== NELFB, Negative elongation factor complex member B, Bos taurus ==

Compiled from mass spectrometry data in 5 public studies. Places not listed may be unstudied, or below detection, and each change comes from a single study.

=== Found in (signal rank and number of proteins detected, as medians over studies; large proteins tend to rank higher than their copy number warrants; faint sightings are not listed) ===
* MDBK cells [no. 1500 of 3100 (1 study)]
* MDBK cells (Bos taurus with Caprine alphaherpesvirus 1) [no. 1600 of 3100 (1 study)]
* testis [no. 2700 of 4400 (1 study)]
* anterior pituitary [no. 2600 of 3800 (1 study)]
* kidney [no. 3500 of 5200 (1 study)]

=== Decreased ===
* primary bovine myoblast lines derived from skeletal muscle and expanded in culture; conventional differentiation medium vs undifferentiated myoblasts in myoblast medium: 1.4-fold (n=2)